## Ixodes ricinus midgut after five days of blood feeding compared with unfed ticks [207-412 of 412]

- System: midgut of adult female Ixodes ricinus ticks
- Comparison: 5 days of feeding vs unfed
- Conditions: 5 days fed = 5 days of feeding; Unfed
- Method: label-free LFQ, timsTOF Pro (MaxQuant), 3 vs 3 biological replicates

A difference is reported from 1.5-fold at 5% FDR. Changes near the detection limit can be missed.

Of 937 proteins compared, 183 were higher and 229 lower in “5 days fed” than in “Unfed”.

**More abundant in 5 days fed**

| id | protein | factor | q |
| --- | --- | --- | --- |
| Irseq_1023262 | putative cyclophilin a | 3.1x | 0.02 |
| A0A0K8RE06 | 60S acidic ribosomal protein P2 | 3.1x | 0.007 |
| A0A6B0V1A8 | Uncharacterized protein | 3.1x | 0.02 |
| V5H0U0 | Putative membrane coat complex retromer subunit vps26 | 3x | 0.02 |
| A0A147BSS4 | Putative biotinidase and vanin | 3x | 0.002 |
| A0A131Y2E8 | putative leucine-rich repeat-containing protein 59 - probable fragment | 3x | 0.006 |
| V5I2X9 | Putative cathepsin b | 2.9x | 0.001 |
| A0A131Y4M7 | putative creatine kinase, partial | 2.8x | 0.01 |
| A0A147BMG4 | Putative antigen b membrane protein | 2.8x | 0.02 |
| A0A147BVV1 | putative calcyclin-binding protein cacybp, partial | 2.7x | 0.02 |
| A0A131YBS6 | putative myosin alkali light chain protein | 2.7x | 0.004 |
| A0A131Y9N9 | putative secreted protein precursor | 2.7x | 0.03 |
| A0A0K8R8C3 | Putative 60s ribosomal protein l23 | 2.7x | 0.008 |
| A0A0K8RHM7 | 60S ribosomal protein L23 | 2.6x | 0.02 |
| A0A0K8R9L7 | putative sorting nexin | 2.5x | 0.01 |
| A0A131XX88 | putative ribosomal protein l19, partial | 2.5x | 0.03 |
| V5HM32 | Putative secreted protein | 2.4x | 0.02 |
| A0A0K8REQ9 | Putative calmodulin | 2.4x | 0.02 |
| A0A090XC63 | putative moesin/ezrin/radixin protein 1 | 2.3x | 0.01 |
| A0A0K8R3L7 | Nucleoside diphosphate kinase | 2.3x | 0.009 |
| A0A131Y524 | putative chaperonin complex component tcp-1 alpha subunit cct1 | 2.3x | 0.01 |
| V5HUE2 | Putative sorting nexin isoform 1 protein | 2.3x | 0.02 |
| A0A0K8RNW3 | Putative prostamide/prostaglandin f synthase | 2.3x | 0.02 |
| A0A147BX28 | Lysine ketoglutarate reductase | 2.3x | 0.02 |
| V5HBZ0 | putative rna polymerase ii proteinral transcription factor btf3 | 2.2x | 0.03 |
| A0A0K8RIY6 | Putative ciboulot | 2.2x | 0.02 |
| A0A6B0V6K2 | Putative tropomyosin | 2.2x | 0.02 |
| A0A131Y517 | putative ribosome-binding protein 1 | 2.2x | 0.01 |
| A0A0K8R8N9 | Heat shock protein 83 | 2.2x | 0.02 |
| A0A131Y0U7 | putative mitochondrial adp/atp carrier | 2.2x | 0.04 |
| A0A0K8RKF6 | 40S ribosomal protein S3a | 2.2x | 0.03 |
| A0A0K8RAJ7 | putative calponin | 2.2x | 0.02 |
| V5HYT0 | Putative upheld | 2.1x | 0.01 |
| B6V3B5 | Glutathione peroxidase | 2.1x | 0.007 |
| A0A131Y081 | putative chaperonin complex component tcp-1 theta subunit cct8 | 2.1x | 0.02 |
| V5HHH1 | 40S ribosomal protein SA | 2x | 0.02 |
| A0A131XRF2 | putative programmed cell death protein | 2x | 0.05 |
| A0A0K8RNR6 | 40S ribosomal protein S15 | 2x | 0.02 |
| V5IFH4 | Putative heat shock protein 105 kDa | 1.9x | 0.01 |
| A0A0K8R9F2 | Translationally-controlled tumor protein homolog | 1.9x | 0.01 |
| A0A131XZ71 | putative ras-related protein | 1.9x | 0.05 |
| A0A131XQ15 | putative translation elongation factor 2 | 1.8x | 0.01 |
| A0A0K8RCI1 | Probable methylmalonate-semialdehyde dehydrogenase [acylating], mitochondrial | 1.8x | 0.02 |
| A0A0K8RGF8 | Putative 40s ribosomal protein s3 | 1.8x | 0.02 |
| A0A0K8R9U9 | Peptidyl-prolyl cis-trans isomerase | 1.7x | 0.03 |
| A0A131Y3E8 | putative chaperonin complex component tcp-1 beta subunit cct2 | 1.5x | 0.05 |

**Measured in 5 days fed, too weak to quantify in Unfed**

| gene or accession | description | replicates detected |
| --- | --- | --- |
| A0A090XD67 | putative actin-binding protein coronin | 3/3 |
| A0A131Y223 | Putative ubiquitin-associated protein | 3/3 |
| A0A0K8RRF9 | 60S ribosomal protein L27 | 3/3 |
| V5ICT8 | protein serine/threonine kinase, partial | 3/3 |
| A0A147BT45 | putative tata-binding protein-interacting protein | 3/3 |
| V5HLK0 | Putative ran-binding protein ranbp1 | 3/3 |
| A0A131XZK9 | putative dsrna-activated protein kinase inhibitor p58, partial | 3/3 |
| A0A131Y7E2 | Putative conserved secreted protein | 3/3 |
| A0A131Y5Q2 | putative ubiquitin--protein ligase | 3/3 |
| rpl13A | 60S ribosomal protein L13a | 3/3 |
| A0A131XWG4 | putative vesicle coat complex copi beta subunit | 3/3 |
| A0A0K8R8T1 | putative long-chain acyl-coa synthetase amp-forming, partial | 3/3 |
| V5HTD4 | putative heat shock protein | 3/3 |
| A4GTA5 | putative cathepsin d | 3/3 |
| V5H3W2 | Putative pancreatic lipase-like enzyme | 3/3 |
| A0A0K8R6S9 | putative ddrgk domain-containing protein 1 - signalP detected | 3/3 |
| A0A0K8RD85 | Tubulin-specific chaperone A | 3/3 |
| V5HL69 | putative mam domain protein, partial | 3/3 |
| A0A131XMQ1 | putative tick til 9, partial | 3/3 |
| V5GYM2 | Putative uridine phosphorylase | 3/3 |
| A0A6B0VAW8 | putative er-golgi vesicle-tethering protein | 3/3 |
| A0A131Y714 | putative ribosomal protein s25 | 3/3 |
| A0A6B0UZ33 | Putative tumor protein d52 family | 3/3 |
| V5IGF1 | Putative pseudouridine-5-phosphate glycosidase | 3/3 |
| A0A0K8RBX2 | Putative ca2+/calmodulin-dependent protein | 3/3 |
| V5HQN1 | Putative phosducin-like 3 | 3/3 |
| V5ICT0 | Phospholipase B-like | 3/3 |
| V5I062 | Charged multivesicular body protein 1a | 3/3 |
| A0A0K8RG60 | Putative tetratricopeptide repeat protein 1 | 3/3 |
| A0A0K8R7S0 | Putative thiol-disulfide isomerase and thioredoxin | 3/3 |
| A0A131Y5X0 | putative aspartyl/asparaginyl-trna synthetase translation | 3/3 |
| A0A131XTA6 | putative alpha-1 | 3/3 |
| A0A131XRK8 | putative serine palmitoyltransferase 1 | 3/3 |
| A0A0K8RHH2 | Putative coated pit | 3/3 |

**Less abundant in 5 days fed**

| gene or accession | protein | factor | q |
| --- | --- | --- | --- |
| V5HHX5 | Putative rgs-gaip | 3x | 0.01 |
| A0A131Y4A5 | putative laminin - signalP detected | 3x | 0.005 |
| A0A131Y1M2 | putative fkbp-type peptidyl-prolyl cis-trans isomerase | 3x | 0.01 |
| A0A131XXD0 | putative sulfotransferase, partial | 2.9x | 0.004 |
| V5H3J1 | Putative secreted protein | 2.9x | 0.001 |
| A0A131XWM5 | putative 3-ketoacyl-coa thiolase mitochondrial | 2.8x | 0.002 |
| A0A0K8RHF0 | putative proteasome alpha type 5 | 2.8x | 0.004 |
| A0A0K8RLH7 | Ribonucloprotein | 2.8x | 0.02 |
| A0A0K8R9H0 | Complex I-B17 | 2.8x | 0.03 |
| A0A0K8RHV4 | Putative microplusin | 2.7x | 0.008 |
| A0A131Y4H0 | putative glucosamine-6-phosphate isomerase | 2.7x | 0.01 |
| A0A131Y187 | putative imp dehydrogenase/gmp reductase | 2.7x | 0.002 |
| A0A131YC41 | putative glycosyl transferase family 8 | 2.7x | 0.02 |
| A0A131Y0A6 | putative nadh-ubiquinone oxidoreductase ndufs1/75 kda subunit | 2.6x | 0.04 |
| A0A0K8RKI9 | Aspartate aminotransferase | 2.6x | 0.02 |
| Irseq_748685 | putative transketolase | 2.6x | 0.03 |
| V5GYK8 | Spectrin beta chain | 2.5x | 0.01 |
| A0A131XZW1 | putative malate dehydrogenase | 2.5x | 0.006 |
| A0A0K8RG94 | Putative nadh:ubiquinone oxidoreductase ndufs8/23 kDa subunit | 2.5x | 0.01 |
| A0A0K8REZ9 | putative carbonyl reductase | 2.4x | 0.02 |
| A0A131Y447 | putative profilin binds actin monomers | 2.4x | 0.008 |
| A0A0K8R6D3 | Methenyltetrahydrofolate cyclohydrolase | 2.4x | 0.003 |
| A0A131Y2B4 | putative prohibitin | 2.4x | 0.03 |
| A0A090X7R7 | putative succinyl-coa synthetase alpha subunit | 2.4x | 0.004 |
| V5H1R2 | putative aminomethyl transferase | 2.4x | 0.02 |
| Irseq_719921 | putative low molecular weight phosphotyrosine protein phosphatase isoform 1 | 2.4x | 0.03 |
| V5HKX7 | Putative death-associated protein 1 | 2.4x | 0.006 |
| GAPDH | Glyceraldehyde-3-phosphate dehydrogenase | 2.3x | 0.007 |
| A0A147BHT9 | putative mitochondrial translation elongation factor ef-tsmt | 2.3x | 0.03 |
| A0A147BH31 | Nucleoprotein TPR | 2.3x | 0.02 |
| A0A131XZA4 | putative talin, partial | 2.2x | 0.02 |
| A0A131Y0I2 | putative nuclear envelope protein lamin | 2.2x | 0.007 |
| A0A147BJ26 | putative integrin beta subunit - signalP detected | 2.2x | 0.03 |
| A0A131Y342 | putative s-adenosylcysteine hydrolase | 2.2x | 0.01 |
| V5ICQ8 | Putative substrate adhesion-dependent cell spreading | 2.2x | 0.006 |
| A0A6B0VFB5 | Putative ca2+-binding actin-bundling protein | 2.2x | 0.004 |
| ppiA | Peptidyl-prolyl cis-trans isomerase | 2.2x | 0.01 |
| A0A131Y0H7 | putative multifunctional chaperone 14-3-3 family | 2.2x | 0.02 |
| A0A090XDF4 | Putative glycine-rich secreted protein 95 | 2.2x | 0.03 |
| A0A131XUM8 | RRM domain-containing protein | 2.2x | 0.01 |
| A0A131XY76 | putative g-protein beta subunit | 2.2x | 0.04 |
| A0A131Y084 | putative spermidine synthase | 2.1x | 0.03 |
| V5HAY7 | Putative serine protease-like protein | 2.1x | 0.04 |
| A0A147BI33 | putative glutathione s-transferase ixodes ricinus | 2x | 0.02 |
| A0A0K8RL54 | putative fructose-biphosphate aldolase | 2x | 0.01 |
| A0A0K8R837 | GDP-4-keto-6-deoxy-D-mannose-3,5-epimerase-4-reductase | 2x | 0.03 |
| V5IHW2 | Peptidyl-prolyl cis-trans isomerase | 2x | 0.01 |
| V5HY24 | putative eukaryotic translation initiation factor 4h | 2x | 0.05 |
| A0A131XUN1 | putative hydroxysteroid dehydrogenase-like protein 2 | 1.9x | 0.02 |
| V5IF11 | Putative rna-binding protein musashi/mrna cleavage and polyadenylation factor i complex | 1.8x | 0.03 |
| A0A0K8R783 | Electron transfer flavoprotein subunit beta | 1.8x | 0.03 |
| A0A0K8R7L2 | putative copper chaperone atox1 copper chaperone atox1 ixodes ricinus | 1.5x | 0.05 |

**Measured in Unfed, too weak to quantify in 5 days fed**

| gene or accession | protein name | replicates detected |
| --- | --- | --- |
| A0A131Y0L0 | putative 20s proteasome regulatory subunit alpha type | 3/3 |
| Irseq_679955 | putative protein - signalP detected - 4 predicted membrane helices | 3/3 |
| Irseq_930221 | putative serine protease - signalP detected | 3/3 |
| A0A131Y0Z9 | putative calcium/calmodulin-dependent serine protein kinase/membrane-associated guanylate kinase | 3/3 |
| Irseq_949416 | putative neural cell adhesion molecule l1 | 3/3 |
| Irseq_1047219 | putative microplusin | 3/3 |
| V5H8F2 | Malate dehydrogenase | 3/3 |
| V5GSI9 | Putative glyoxylate/hydroxypyruvate reduct | 3/3 |
| A0A6B0V4C1 | Putative beta-keto acyl carrier protein reductase | 3/3 |
| A0A131XTD4 | putative camp-dependent protein kinase type ii regulatory subunit | 3/3 |
| A0A0K8RMR8 | putative very long chain acyl-coa dehydrogenase | 3/3 |
| A0A147BSP2 | putative ferredoxin/adrenodoxin reductase, partial | 3/3 |
| V5HVK5 | Glyoxylate reductase 1 homolog | 3/3 |
| V5HX67 | Secretory carrier-associated membrane protein | 3/3 |
| A0A090XDF6 | Putative host cell transcription factor hcfc1 | 3/3 |
| V5GIZ7 | putative alpha-d-galactosidase melibiase, partial | 3/3 |
| A0A147BGY7 | Putative lamin b receptor | 3/3 |
| A0A0K8RLI6 | Putative ca2+ sensor ef-hand superfamily | 3/3 |
| A0A131XZZ7 | putative galactokinase | 3/3 |
| V5IGY2 | Putative sulfotransferase | 3/3 |
| V5GMU7 | Putative secreted protein | 3/3 |
| A0A131YAS2 | putative transglutaminase/protease-like protein, partial | 3/3 |
| A0A131XXJ8 | putative sorbin and sh3 domain-containing protein, partial | 3/3 |
| A0A131XX46 | putative ubiquinol cytochrome c reductase subunit rip1 | 3/3 |
| A0A0K8RMQ6 | Putative gamma-interferon inducible lysosomal thiol reductase | 3/3 |
| V5GYC9 | Putative s-adenosylcysteine hydrolase | 3/3 |
| A0A0K8RG63 | putative zinc-binding oxidoreductase, partial | 3/3 |
| A0A090XA56 | Putative peptidase u34 dipeptidase | 3/3 |
| A0A0K8R613 | putative fkbp-type peptidyl-prolyl cis-trans isomerase | 3/3 |
| A0A131XY88 | putative attractin and platelet-activating factor acetylhydrolase | 3/3 |
| A0A090X7T9 | putative splicing factor arginine/serine-rich 13a danio rerio zgc65772 protein danio rerio | 3/3 |
| A0A0K8RLQ4 | Putative nucleoside-diphosphate sugar epimerase | 3/3 |
| V5HT13 | Nuclear pore complex protein | 3/3 |
| V5HV71 | Putative neural cell adhesion molecule l1 | 3/3 |
| V5IEU7 | putative replication factor-a protein 1 - probable fragment | 3/3 |
| V5HN49 | Glutathione S-transferase kappa | 3/3 |
| A0A6B0VH32 | putative nuclear pore complex protein, partial | 3/3 |
| A0A131Y818 | putative splicing factor rnps1 sr protein | 3/3 |
| V5HML2 | Protein phosphatase 1b | 3/3 |
| A0A131Y3I7 | putative 15-hydroxyprostaglandin dehydrogenase | 3/3 |
| V5HBP3 | Putative acyl-coa synthetase | 3/3 |
| A0A090XDS0 | Putative cell adhesion molecule | 3/3 |
| A0A147BDM2 | putative chromatin organization modifier domain protein | 3/3 |
| A0A0K8RFH3 | Triosephosphate isomerase | 3/3 |
| seqSigP-889482 | Conserved secreted protein precursor | 3/3 |
| A0A147BT00 | putative 14-alpha-glucan branching enzyme/starch branching enzyme ii | 3/3 |
| V5HIC3 | putative villin headpiece vhp domain-containing protein, partial | 3/3 |
| A0A0K8RHN3 | putative oxalyl-coa decarboxylase | 3/3 |
| A0A131Y3T5 | putative histone h2b | 3/3 |
| A0A147BLE5 | urocanate hydratase | 3/3 |
| V5HZ67 | putative microtubule-associated protein - 14 OH-glycosylation sites - 14 NetOglyc sites | 3/3 |
| V5H3X0 | Sex-regulated protein janus-B | 3/3 |
| V5IIE8 | Protein-L-isoaspartate O-methyltransferase | 3/3 |
| A0A0K8RLE7 | Corrinoid adenosyltransferase | 3/3 |
| A0A0K8R8Q4 | Putative udp-glucose pyrophosphatase | 3/3 |
| A0A090X7D8 | Putative zinc-binding protein of the histidine triad hit family | 3/3 |
| A0A0K8RMJ2 | Putative til domain protein | 3/3 |
| V5IFQ2 | Pyruvate carboxylase | 3/3 |
| V5HJ36 | Putative secreted protein | 3/3 |
| V5GL04 | Putative k-cl cotransporter | 3/3 |
| A0A147BJF0 | putative acyl-coa synthetase, partial | 3/3 |
| V5HH94 | Putative polymerase dna directed | 3/3 |
| V5IDQ3 | Tripeptidyl-peptidase 2 | 3/3 |
| V5HHN3 | protein phosphatase 2c - 11 OH-glycosylation sites - 11 NetOglyc sites | 3/3 |
| V5HYK4 | 5-3 exoribonuclease | 3/3 |
| V5I1I4 | Putative d-ribose metabolic process | 3/3 |
| A0A6B0U516 | putative mitochondrial inner membrane organizing system protein 1 dermacentor reticulatus - signalP detected | 3/3 |
| A0A147BSY4 | Putative secreted protein | 3/3 |
| A0A131XTZ8 | putative monoacylglycerol lipase abhd12-like protein - Membrane anchor detected - 2 predicted membrane helices | 3/3 |
| A0A0K8RFQ1 | putative d-ribulose-5-phosphate 3-epimerase | 3/3 |
| V5HMB7 | Peptidase M20 domain-containing protein 2 | 3/3 |
| A0A131XYJ5 | putative syntrophins type gamma | 3/3 |
| V5HSV7 | Putative secreted protein | 3/3 |
| A0A090XDU6 | Putative alternative splicing factor | 3/3 |